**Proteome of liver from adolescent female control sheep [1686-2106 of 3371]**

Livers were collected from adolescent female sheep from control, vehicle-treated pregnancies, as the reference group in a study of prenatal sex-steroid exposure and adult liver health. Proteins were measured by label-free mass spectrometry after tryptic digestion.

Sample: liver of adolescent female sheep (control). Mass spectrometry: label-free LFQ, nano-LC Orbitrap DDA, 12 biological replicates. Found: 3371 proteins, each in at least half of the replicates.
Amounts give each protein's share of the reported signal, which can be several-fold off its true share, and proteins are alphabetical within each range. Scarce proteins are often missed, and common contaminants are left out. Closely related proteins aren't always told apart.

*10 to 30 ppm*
• 0610007P14Rik, Uncharacterized protein from Sus scrofa
• A0A1B0Z9C5, ORF1ab polyprotein from Porcine reproductive and respiratory syndrome virus
• A0A2C9C261, Genome polyprotein from Bovine viral diarrhea virus
• A1BG, Alpha-1B-glycoprotein from Bos taurus
• A2M, Alpha-2-macroglobulin from Bos taurus
• A4ZYA6, Vimentin from Ovis aries
• AAMDC, Mth938 domain-containing protein from Bos taurus
• ABCD4, ATP binding cassette subfamily D member 4 from Bos taurus
• ABHD16A, Phosphatidylserine lipase ABHD16A from Bos taurus
• ABLIM1, Actin binding LIM protein 1 from Ovis aries
• ACAA1, Acetyl-CoA acyltransferase 1 from Sus scrofa
• ACIN1, Apoptotic chromatin condensation inducer 1 from Ovis aries
• ACLY, ATP-citrate synthase from Ovis aries
• ACOT4, Acyl-CoA thioesterase 4 from Ovis aries
• ACSL1, Uncharacterized protein from Sus scrofa
• ACSL4, ACSL4 protein from Bos taurus
• ACSS3, Acyl-CoA synthetase short-chain family member 3, mitochondrial from Bos taurus
• ADD1, Adducin 1 from Ovis aries
• AGFG1, Arf-GAP domain and FG repeat-containing protein 1 from Bos taurus
• AIF1, Allograft inflammatory factor 1 from Bos taurus
• AK4, Adenylate kinase 4, mitochondrial from Bos taurus
• ALB, Albumin from Bos taurus
• ALG2, ALG2, alpha-1,3/1,6-mannosyltransferase from Ovis aries
• ALYREF, THO complex subunit 4 from Bos taurus
• ANK1, Ankyrin 1 from Ovis aries
• ANKFY1, Ankyrin repeat and FYVE domain containing 1 from Ovis aries
• AP1G1, Adaptor related protein complex 1 gamma 1 subunit from Sus scrofa
• AP1M1, AP-1 complex subunit mu-1 from Bos taurus
• AP2A2, AP-2 complex subunit alpha from Ovis aries
• APEX1, DNA-(apurinic or apyrimidinic site) lyase from Ovis aries
• APOA4, Apolipoprotein A-IV from Bos taurus
• APOL, MICOS complex subunit MIC27 from Bos taurus
• ARFGAP3, ADP-ribosylation factor GTPase-activating protein 3 from Bos taurus
• ARFGEF1, Brefeldin A-inhibited guanine nucleotide-exchange protein 1 from Bos taurus
• ARMC1, Armadillo repeat-containing protein 1 from Bos taurus
• ARMC10, Armadillo repeat containing 10 from Ovis aries
• ARPC5L, Actin-related protein 2/3 complex subunit 5-like protein from Bos taurus
• ARSA, Arylsulfatase A from Bos taurus
• ASPH, Aspartyl/asparaginyl beta-hydroxylase from Bos taurus
• ATP5S, ATP synthase, H+ transporting, mitochondrial Fo complex subunit s (factor B) from Ovis aries
• ATXN2, Ataxin 2 from Bos taurus
• AUH, AU RNA binding methylglutaconyl-CoA hydratase from Equus caballus
• AZGP1, Zinc-alpha-2-glycoprotein from Bos taurus
• B2M, Beta-2-microglobulin from Ovis aries
• B6A7R0, Tubulin alpha chain from Sus scrofa
• B7TYH6, NADH dehydrogenase 1 alpha subcomplex from Ovis aries
• BANF1, Barrier-to-autointegration factor from Bos taurus
• BBOX1, Gamma-butyrobetaine hydroxylase 1 from Equus caballus
• BCKDHB, Branched chain keto acid dehydrogenase E1 subunit beta from Ovis aries
• BMPR1A, Receptor protein serine/threonine kinase from Equus caballus
• BOLA2B, BolA-like protein 2 from Capra hircus
• BSG, Basigin from Bos taurus
• BTD, Biotinidase from Ovis aries
• BUB3, Mitotic checkpoint protein BUB3 from Bos taurus
• C14orf166, RNA transcription, translation and transport factor protein from Sus scrofa
• C1orf27, Chromosome 1 open reading frame 27 from Ovis aries
• C1R, Complement C1r from Ovis aries
• C9, Complement C9 from Ovis aries
• C9orf64, Chromosome 9 open reading frame 64 from Ovis aries
• CADM1, Cell adhesion molecule 1 from Sus scrofa
• CASP7, Caspase 7 from Capra hircus
• CBX3, Uncharacterized protein from Bos taurus
• CBX5, Chromobox-like protein 5 from Ovis aries
• CCAR2, Cell cycle and apoptosis regulator 2 from Ovis aries
• CCS, Copper chaperone for superoxide dismutase from Ovis aries
• CCT2, T-complex protein 1 subunit beta from Bos taurus
• CDH2, Cadherin 2 from Ovis aries
• CDV3, Uncharacterized protein from Bos taurus
• CHORDC1, Cysteine and histidine-rich domain-containing protein 1 from Bos taurus
• CISD2, CDGSH iron-sulfur domain-containing protein 2 from Bos taurus
• CISD3, CDGSH iron sulfur domain 3 from Ovis aries
• CLEC3B, Tetranectin from Bos taurus
• CLIC1, Chloride intracellular channel protein 1 from Bos taurus
• CLMN, Calmin from Ovis aries
• CLUH, Clustered mitochondria protein homolog from Sus scrofa
• CNOT1, Uncharacterized protein from Bos taurus
• CNPY3, Canopy FGF signaling regulator 3 from Ovis aries
• CNPY4, Canopy FGF signaling regulator 4 from Ovis aries
• COA7, Cytochrome c oxidase assembly factor 7 (putative) from Sus scrofa
• COL6A2, Collagen type VI alpha 2 chain from Ovis aries
• COPS5, COP9 signalosome subunit 5 from Bos taurus
• COPZ1, Coatomer subunit zeta-1 from Bos taurus
• COQ5, 2-methoxy-6-polyprenyl-1,4-benzoquinol methylase, mitochondrial from Bos taurus
• COQ8A, Coenzyme Q8A from Sus scrofa
• COTL1, Coactosin-like protein from Bos taurus
• COX5B, Cytochrome c oxidase subunit 5B, mitochondrial from Bos taurus
• CPNE2, Copine 2 from Sus scrofa
• CPPED1, Serine/threonine-protein phosphatase CPPED1 from Bos taurus
• CRK, V-crk sarcoma virus CT10 oncogene-like protein isoform a from Sus scrofa
• CROT, Peroxisomal carnitine O-octanoyltransferase from Bos taurus
• CSNK2A1, Casein kinase II subunit alpha from Bos taurus
• CTSH, Cathepsin H from Capra hircus
• CUL4A, Cullin 4A from Bos taurus
• CYP1A1, Cytochrome P450 1A1 from Ovis aries
• CYP20A1, Uncharacterized protein from Sus scrofa
• CYP2A6, Cytochrome P450 2A6 from Bos taurus
• CYP3A4, Uncharacterized protein from Bos taurus
• CYP4V2, Cytochrome P450 family 4 subfamily V member 2 from Ovis aries
• D6L, Alpha-amanitin targe from Cowpox virus
• DCAF11, DDB1- and CUL4-associated factor 11 from Bos taurus
• DCSTAMP, Dendrocyte expressed seven transmembrane protein from Bos taurus
• DCTN2, Dynactin subunit 2 from Bos taurus
• DDAH1, N(G),N(G)-dimethylarginine dimethylaminohydrolase 1 from Bos taurus
• DDX31, RNA helicase from Sus scrofa
• DDX6, DEAD-box helicase 6 from Bos taurus
• DECR2, 2,4-dienoyl CoA reductase 2, peroxisomal from Sus scrofa
• DIDO1, Death inducer-obliterator 1 from Ovis aries
• DLEC1, Deleted in lung and esophageal cancer 1 from Bos taurus
• DNAJA3, DnaJ heat shock protein family (Hsp40) member A3 from Bos taurus
• DNAJC6, DnaJ-like protein subfamily C member 6 from Sus scrofa
• DPM1, Dolichol-phosphate mannosyltransferase subunit 1 from Bos taurus
• DSP, Desmoplakin from Ovis aries
• DSP, Desmoplakin from Equus caballus
• DUSP3, Dual specificity phosphatase 3 from Equus caballus
• DYNLL1, Dynein light chain 1, cytoplasmic from Bos taurus
• E1BA06, Hypoxanthine phosphoribosyltransferase from Bos taurus
• E9K9T6, Fatty acid synthase from Ovis aries
• EEA1, Early endosome antigen 1 from Ovis aries
• EEF1D, Elongation factor 1-delta from Ovis aries
• EFTUD2, 116 kDa U5 small nuclear ribonucleoprotein component from Bos taurus
• EHD1, EH domain-containing protein 1 from Bos taurus
• EIF2S2, Eukaryotic translation initiation factor 2 subunit 2 from Bos taurus
• EIF3D, Eukaryotic translation initiation factor 3 subunit D from Bos taurus
• EIF3G, Eukaryotic translation initiation factor 3 subunit G from Equus caballus
• EIF3H, Eukaryotic translation initiation factor 3 subunit H from Bos taurus
• EIF4G2, Eukaryotic translation initiation factor 4 gamma 2 from Bos taurus
• EIF4H, Eukaryotic translation initiation factor 4H from Bos taurus
• EMC1, ER membrane protein complex subunit 1 from Ovis aries
• EML4, Echinoderm microtubule associated protein like 4 from Ovis aries
• ENOPH1, Enolase-phosphatase 1 from Ovis aries
• ENPP1, Ectonucleotide pyrophosphatase/phosphodiesterase 1 from Ovis aries
• EPS15, Epidermal growth factor receptor pathway substrate 15 from Ovis aries
• ERAP1, Aminopeptidase from Ovis aries
• ERGIC1, Endoplasmic reticulum-golgi intermediate compartment 1 from Bos taurus
• ESAM, Endothelial cell adhesion molecule from Bos taurus
• ETNPPL, Ethanolamine-phosphate phospho-lyase from Ovis aries
• EVL, Uncharacterized protein from Sus scrofa
• EZR, Ezrin from Bos taurus
• F6Y9C9, Uncharacterized protein from Equus caballus
• FAAH, Fatty acid amide hydrolase from Ovis aries
• FAM136A, Protein FAM136A from Bos taurus
• FAU, Small ribosomal subunit protein eS30 from Bos taurus
• FBL, Fibrillarin from Ovis aries
• FIS1, Mitochondrial fission 1 protein from Bos taurus
• FLII, FLII, actin remodeling protein from Equus caballus
• FLII, FLII, actin remodeling protein from Bos taurus
• FLJ10803, Cytochrome c oxidase assembly factor 1 homolog from Bos taurus
• FLNB, Filamin B from Sus scrofa
• FLNB, Filamin B from Bos taurus
• FN3K, Fructosamine 3 kinase from Bos taurus
• FUS, RNA-binding protein FUS from Bos taurus
• G3BP1, Ras GTPase-activating protein-binding protein 1 from Bos taurus
• G3MXV4, Uncharacterized protein from Bos taurus
• GARS, Glycyl-tRNA synthetase from Ovis aries
• GCDH, Glutaryl-CoA dehydrogenase, mitochondrial from Bos taurus
• GCLC, Glutamate-cysteine ligase catalytic subunit from Bos taurus
• GCN1, GCN1, eIF2 alpha kinase activator homolog from Ovis aries
• GGCX, Vitamin K-dependent gamma-carboxylase from Ovis aries
• GK2, Uncharacterized protein from Equus caballus
• GLA, Galactosidase alpha from Ovis aries
• GLRX5, GLRX5 protein from Bos taurus
• GMFB, Glia maturation factor beta from Bos taurus
• GNAS, GNAS complex locus from Ovis aries
• GOLGA2, Uncharacterized protein from Bos taurus
• GOLGB1, Golgin B1 from Ovis aries
• GORASP2, Golgi reassembly stacking protein 2 from Sus scrofa
• GRPEL1, GrpE protein homolog from Equus caballus
• GSPT1, G1 to S phase transition 1 from Bos taurus
• HDLBP, High density lipoprotein binding protein from Bos taurus
• HEXA, Beta-hexosaminidase subunit alpha from Bos taurus
• HM13, Histocompatibility minor 13 from Bos taurus
• HMOX1, Heme oxygenase 1 from Capra hircus
• HNRNPH3, Heterogeneous nuclear ribonucleoprotein H3 from Equus caballus
• HNRNPUL2, Uncharacterized protein from Bos taurus
• HPGD, Hydroxyprostaglandin dehydrogenase 15-(NAD) from Ovis aries
• HSPG2, Heparan sulfate proteoglycan 2 from Ovis aries
• I7L, I7L from African swine fever virus
• IARS, Isoleucyl-tRNA synthetase from Ovis aries
• IDH3A, Isocitrate dehydrogenase [NAD] subunit alpha, mitochondrial from Bos taurus
• IFIT5, Interferon induced protein with tetratricopeptide repeats 5 from Ovis aries
• ILF2, Interleukin enhancer binding factor 2 from Bos taurus
• INPP1, Uncharacterized protein from Ovis aries
• ISYNA1, Inositol-3-phosphate synthase 1 from Bos taurus
• ITGAM, Uncharacterized protein from Ovis aries
• KCTD12, Potassium channel tetramerization domain containing 12 from Bos taurus
• KHDRBS1, KH RNA binding domain containing, signal transduction associated 1 from Bos taurus
• KIAA1217, KIAA1217 from Equus caballus
• KNG1, Kininogen 1 from Ovis aries
• KTN1, Kinectin 1 from Ovis aries
• L3, Hexon protein from Porcine adenovirus A serotype 3
• LAMB1, Laminin subunit beta 1 from Equus caballus
• LBR, Lamin B receptor from Ovis aries
• LDHA, L-lactate dehydrogenase A chain from Bos taurus
• LDHD, Lactate dehydrogenase D from Ovis aries
• LGALS3BP, Galectin 3 binding protein from Ovis aries
• LIMA1, LIM domain and actin binding 1 from Ovis aries
• LMNA, Lamin A/C from Bos taurus
• LMNB1, Lamin B1 from Sus scrofa
• LNPEP, Leucyl and cystinyl aminopeptidase from Ovis aries
• LOC100125578, LOC100125578 protein from Bos taurus
• LOC101104482, Uncharacterized protein from Ovis aries
• LOC101118441, Uncharacterized protein from Ovis aries
• LOC101119895, Protein HP-20 homolog from Bos taurus
• LOC101122400, Uncharacterized protein from Ovis aries
• LOC615303, UDP-glucuronosyltransferase from Bos taurus
• LRBA, LPS responsive beige-like anchor protein from Ovis aries
• LRG1, Leucine rich alpha-2-glycoprotein 1 from Ovis aries
• LRP1, LDL receptor related protein 1 from Bos taurus
• LRPAP1, LDL receptor related protein associated protein 1 from Ovis aries
• LTF, Lactotransferrin from Ovis aries
• LYN, Tyrosine-protein kinase from Bos taurus
• LZIC, Leucine zipper and CTNNBIP1 domain containing from Bos taurus
• M6PR, Cation-dependent mannose-6-phosphate receptor from Bos taurus
• MAGOH/MAGOHB, Protein mago nashi homolog from Bos taurus
• MAP4K1, Mitogen-activated protein kinase kinase kinase kinase from Sus scrofa
• MAT1A, S-adenosylmethionine synthase isoform type-1 from Bos taurus
• MAT2B, Methionine adenosyltransferase 2 subunit beta from Bos taurus
• MCCC1, Methylcrotonoyl-CoA carboxylase 1 from Bos taurus
• MESD, LRP chaperone MESD from Bos taurus
• MFAP4, Microfibril-associated glycoprotein 4 from Bos taurus
• MLEC, Malectin from Bos taurus
• MMAB, Methylmalonic aciduria (cobalamin deficiency) cblB type from Ovis aries
• MPV17L, Mpv17-like protein from Bos taurus
• MYL1, Myosin light chain 1/3, skeletal muscle isoform from Bos taurus
• MYLK, Myosin light chain kinase, smooth muscle from Ovis aries
• NAGLU, N-acetyl-alpha-glucosaminidase from Ovis aries
• NAMPT, Nicotinamide phosphoribosyltransferase from Sus scrofa
• NAP1L1, Nucleosome assembly protein 1-like 1 from Bos taurus
• NAP1L4, Nucleosome assembly protein 1-like 4 from Bos taurus
• NCL, Uncharacterized protein from Ovis aries
• NDUFAB1, Acyl carrier protein from Equus caballus
• NDUFB10, NADH:ubiquinone oxidoreductase subunit B10 from Ovis aries
• NDUFB5, NADH:ubiquinone oxidoreductase subunit B5 from Ovis aries
• NDUFS4, NADH:ubiquinone oxidoreductase subunit S4 from Ovis aries
• NLRX1, NLR family member X1 from Ovis aries
• NPC2, NPC intracellular cholesterol transporter 2 from Bos taurus
• NSUN2, NOP2/Sun RNA methyltransferase family member 2 from Ovis aries
• NUDC, Nuclear migration protein nudC from Bos taurus
• NUDT13, Nudix (Nucleoside diphosphate linked moiety X)-type motif 13 from Bos taurus
• NUDT16, U8 snoRNA-decapping enzyme from Ovis aries
• NUDT5, Nudix hydrolase 5 from Ovis aries
• NUDT9, ADP-ribose pyrophosphatase from Ovis aries
• NUP133, Uncharacterized protein from Ovis aries
• Oas1, 2-5 oligoadenylate synthetase 1 from Sus scrofa
• OLA-I, MHC class I antigen from Ovis aries
• OPG084, RNA helicase NPH-II from Vaccinia virus
• OSTC, Oligosaccharyltransferase complex subunit OSTC from Bos taurus
• P02554, Tubulin beta chain from Sus scrofa
• PACSIN2, Protein kinase C and casein kinase substrate in neurons 2 from Bos taurus
• PAFAH1B1, Platelet-activating factor acetylhydrolase IB subunit beta from Bos taurus
• PAK2, p21 (RAC1) activated kinase 2 from Sus scrofa
• PC, Pyruvate carboxylase from Capra hircus
• PCTP, Phosphatidylcholine transfer protein from Bos taurus
• PCYT2, Ethanolamine-phosphate cytidylyltransferase from Bos taurus
• PDCD6, Uncharacterized protein from Equus caballus
• PDCD6IP, Programmed cell death 6 interacting protein from Equus caballus
• PDIA3, Protein disulfide-isomerase from Sus scrofa
• PDLIM2, PDZ and LIM domain protein 2 from Bos taurus
• PDLIM3, PDZ and LIM domain 3 from Ovis aries
• PDS5A, PDS5 cohesin associated factor A from Ovis aries
• PDXK, Pyridoxal kinase from Ovis aries
• PEG3, Paternally-expressed gene 3 protein from Bos taurus
• PEPD, Peptidase D from Bos taurus
• PEX11G, Peroxisomal biogenesis factor 11 gamma from Bos taurus
• PFAS, Phosphoribosylformylglycinamidine synthase from Bos taurus
• PFDN5, Prefoldin subunit 5 from Bos taurus
• PHLDB2, Pleckstrin homology like domain family B member 2 from Sus scrofa
• PICALM, PICALM protein from Bos taurus
• PKP2, Plakophilin 2 from Ovis aries
• PLA2G12B, Phospholipase A2 group XIIB from Bos taurus
• PLAA, PLAA protein from Bos taurus
• PLCD1, Phosphoinositide phospholipase C from Ovis aries
• PLS1, Plastin 1 from Equus caballus
• PM20D2, Peptidase M20 domain containing 2 from Ovis aries
• pol, Pol polyprotein from Ovine maedi visna related virus
• pol, Pol polyprotein from Equine infectious anemia virus
• POLD1, DNA polymerase from Equus caballus
• POLR2B, DNA-directed RNA polymerase II subunit RPB2 from Bos taurus
• PPM1G, Protein phosphatase 1G from Bos taurus
• PPP1R7, Protein phosphatase 1 regulatory subunit 7 from Ovis aries
• PPP2R5A, Serine/threonine-protein phosphatase 2A 56 kDa regulatory subunit from Bos taurus
• PRDX6, Peroxiredoxin 6 from Equus caballus
• PRDX6, Peroxiredoxin-6 from Sus scrofa
• PRKAG1, 5'-AMP-activated protein kinase subunit gamma-1 from Bos taurus
• PRKAR1A, cAMP-dependent protein kinase type I-alpha regulatory subunit from Bos taurus
• PRPF4B, Pre-mRNA processing factor 4B from Sus scrofa
• PRPSAP2, Phosphoribosyl pyrophosphate synthetase associated protein 2 from Ovis aries
• PSMB10, Proteasome subunit beta type from Ovis aries
• PSMD4, 26S proteasome non-ATPase regulatory subunit 4 from Bos taurus
• PSMD8, Proteasome 26S subunit, non-ATPase 8 from Bos taurus
• PYCRL, Pyrroline-5-carboxylate reductase from Ovis aries
• Q29437, Primary amine oxidase, liver isozyme from Bos taurus
• QKI, KH domain-containing RNA-binding protein QKI from Bos taurus
• RAB10, RAB10, member RAS oncogene family from Bos taurus
• RAB11A, Ras-related protein Rab-11A from Bos taurus
• RAB1B, Ras-related protein Rab-1B from Bos taurus
• RAB32, RAB32, member RAS oncogene family from Bos taurus
• RAB7A, Ras-related protein Rab-7a from Bos taurus
• RALY, RALY heterogeneous nuclear ribonucleoprotein from Ovis aries
• RANBP2, RAN binding protein 2 from Ovis aries
• RAP1B, Ras-related protein Rap-1b from Bos taurus
• RBBP4, Histone-binding protein RBBP4 from Bos taurus
• RBM14, RNA-binding protein 14 from Bos taurus
• RCN2, Reticulocalbin 2 from Ovis aries
• RDH11, Uncharacterized protein from Ovis aries
• RDH5, Retinol dehydrogenase 5 from Bos taurus
• RER1, Protein RER1 from Bos taurus
• RMDN3, Regulator of microtubule dynamics 3 from Ovis aries
• RNASET2, Uncharacterized protein from Ovis aries
• RNH1, Ribonuclease inhibitor from Sus scrofa
• RPA1, Replication protein A subunit from Ovis aries
• RPL13A, Large ribosomal subunit protein uL13 from Bos taurus
• RPL35A, Large ribosomal subunit protein eL33 from Bos taurus
• RPN2, Ribophorin II from Equus caballus
• RPS6KA3, Ribosomal protein S6 kinase from Bos taurus
• RPTOR, Regulatory associated protein of MTOR complex 1 from Ovis aries
• RRBP1, Ribosome binding protein 1 from Equus caballus
• RSU1, Ras suppressor protein 1 from Bos taurus
• RUVBL1, RuvB-like helicase from Bos taurus
• SACM1L, Phosphatidylinositol-3-phosphatase SAC1 from Bos taurus
• SAMM50, Sorting and assembly machinery component 50 homolog from Bos taurus
• SAPS3, Protein phosphatase 6 regulatory subunit 3 from Bos taurus
• SEC16A, Protein transport protein sec16 from Ovis aries
• SEC23IP, SEC23 interacting protein from Ovis aries
• SEC24D, SEC24 homolog D, COPII coat complex component from Bos taurus
• SEC61A1/SEC61A2, Protein transport protein Sec61 subunit alpha isoform 1 from Bos taurus
• SEPT9, Septin 9 from Ovis aries
• SERPIND1, Serpin family D member 1 from Ovis aries
• SERPIND1, SERPIND1 protein from Bos taurus
• SERPINF1, Serpin family F member 1 from Ovis aries
• SF3A3, Splicing factor 3a subunit 3 from Bos taurus
• SGPL1, Sphingosine-1-phosphate lyase 1 from Ovis aries
• SHPK, Uncharacterized protein from Ovis aries
• SLC22A18, Solute carrier family 22 member 18 from Bos taurus
• SLC25A5, ADP/ATP translocase 2-like protein from Equus caballus
• SLC37A4, Uncharacterized protein from Bos taurus
• SLC39A14, Metal cation symporter ZIP14 from Bos taurus
• SLC9A3R2, Na(+)/H(+) exchange regulatory cofactor NHE-RF from Sus scrofa
• SLITRK3, SLIT and NTRK like family member 3 from Equus caballus
• SNRNP200, Small nuclear ribonucleoprotein U5 subunit 200 from Bos taurus
• SNRPA1, Small nuclear ribonucleoprotein polypeptide A from Sus scrofa
• SNRPE, Small nuclear ribonucleoprotein E from Bos taurus
• SNRPN, Small nuclear ribonucleoprotein-associated protein N from Bos taurus
• SNU13, NHP2-like protein 1 from Bos taurus
• SOCS6, Uncharacterized protein from Equus caballus
• SPCS1, Signal peptidase complex subunit 1 from Bos taurus
• SPTB, Spectrin beta chain from Ovis aries
• sqle, Squalene epoxidase from Ovis aries
• SRP68, Signal recognition particle subunit SRP68 from Ovis aries
• SRSF3, Serine/arginine-rich splicing factor 3 from Bos taurus
• STAB1, Stabilin 1 from Ovis aries
• STOML2, Stomatin-like protein 2, mitochondrial from Bos taurus
• STRAP, Serine/threonine kinase receptor associated protein from Equus caballus
• STUB1, STIP1 homology and U-box containing protein 1 from Sus scrofa
• STXBP2, Syntaxin binding protein 2 from Ovis aries
• SUGT1, Protein SGT1 homolog from Bos taurus
• SYPL1, Uncharacterized protein from Bos taurus
• TALDO1, Transaldolase from Ovis aries
• TAOK3, TAO kinase 3 from Ovis aries
• TARDBP, TAR DNA binding protein from Bos taurus
• TARS2, Threonyl-tRNA synthetase 2, mitochondrial (putative) from Sus scrofa
• TBCA, Tubulin-specific chaperone A from Bos taurus
• TBL2, Transducin beta like 2 from Ovis aries
• TECTA, Tectorin alpha from Sus scrofa
• TFRC, Transferrin receptor from Ovis aries
• THNSL2, Threonine synthase like 2 from Ovis aries
• THOC5, THO complex subunit 5 homolog from Bos taurus
• TIMM50, Mitochondrial import inner membrane translocase subunit TIM50 from Bos taurus
• TIMM9, Translocase of inner mitochondrial membrane 9 from Sus scrofa
• TLN1, Talin 1 from Ovis aries
• TM9SF4, Transmembrane 9 superfamily member 4 from Bos taurus
• TMBIM6, Bax inhibitor 1 from Bos taurus
• TMEM14C, Transmembrane protein 14C from Bos taurus
• TMOD3, Tropomodulin 3 from Ovis aries
• TNKS1BP1, Tankyrase 1 binding protein 1 from Ovis aries
• TNS1, Tensin 1 from Ovis aries
• TOMM22, Mitochondrial import receptor subunit TOM22 homolog from Bos taurus
• TOMM40, Translocase of outer mitochondrial membrane 40 from Ovis aries
• TOR1AIP1, Torsin 1A interacting protein 1 from Ovis aries
• TOR1AIP2, Torsin 1A interacting protein 2 from Ovis aries
• TRIM25, Tripartite motif containing 25 from Ovis aries
• TSPO, Translocator protein from Ovis aries
• TXN2, Thioredoxin, mitochondrial from Bos taurus
• TXNDC12, Thioredoxin domain-containing protein 12 from Bos taurus
• TXNL1, Uncharacterized protein from Sus scrofa
• U2AF1, Splicing factor U2AF 35 kDa subunit from Bos taurus
• UBAC1, UBA domain containing 1 from Bos taurus
• UBXN4, UBX domain protein 4 from Ovis aries
• UCHL3, Ubiquitin carboxyl-terminal hydrolase isozyme L3 from Bos taurus
• UFM1, Ubiquitin-fold modifier 1 from Bos taurus
• UQCR10, Ubiquinol-cytochrome c reductase complex from Sus scrofa
• UQCRB, Cytochrome b-c1 complex subunit 7 from Bos taurus
• URB2, URB2 ribosome biogenesis 2 homolog (S. cerevisiae) from Bos taurus
• USP9X, Ubiquitin specific peptidase 9, X-linked from Bos taurus
• UTRN, Utrophin from Equus caballus
• VAPA, Vesicle-associated membrane protein-associated protein A from Bos taurus
• VARS2, Valine--tRNA ligase, mitochondrial from Sus scrofa
• VBP1, Prefoldin subunit 3 from Bos taurus
• VIL1, Villin 1 from Ovis aries
• VPS11, VPS11, CORVET/HOPS core subunit from Ovis aries
• VPS4B, Vacuolar protein sorting-associated protein 4B from Bos taurus
• VWA5A, von Willebrand factor A domain containing 5A from Bos taurus
• W5NPU0, Uncharacterized protein from Ovis aries
• W5NUP4, Amine oxidase from Ovis aries
• W5NV16, Uncharacterized protein from Ovis aries
• W5NVM3, Uncharacterized protein from Ovis aries
• W5P1D6, Uncharacterized protein from Ovis aries
• W5P1Y2, Uncharacterized protein from Ovis aries
• W5PAT6, Uncharacterized protein from Ovis aries
• W5PWM2, Uncharacterized protein from Ovis aries
• W5Q082, Uncharacterized protein from Ovis aries
• W5Q1I4, Uncharacterized protein from Ovis aries
• W5Q8S1, Uncharacterized protein from Ovis aries
• W5Q9G6, Uncharacterized protein from Ovis aries
• W5QB30, Uncharacterized protein from Ovis aries
• W5QD77, Uncharacterized protein from Ovis aries
• WHRN, Whirlin from Bos taurus
• XPO7, Exportin 7 from Bos taurus
• YLPM1, YLP motif containing 1 from Ovis aries
• YWHAH, Tyrosine 3-monooxygenase/tryptophan 5-monooxygenase activation protein eta from Ovis aries
• ZNF662, Zinc finger protein 662 from Equus caballus